**Na(+) H(+) exchange regulatory cofactor NHE-RF3 (ROHU_029118) in Labeo rohita**

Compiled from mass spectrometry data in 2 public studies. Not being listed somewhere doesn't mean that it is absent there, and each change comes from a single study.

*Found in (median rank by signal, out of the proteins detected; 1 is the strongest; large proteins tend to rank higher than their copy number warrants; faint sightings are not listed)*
• kidney (Labeo rohita with Edwardsiella tarda) [rank 130 of 660 (1 study)]
• kidney [rank 240 of 820 (1 study)]
• intestine [rank 1200 of 2000 (1 study)]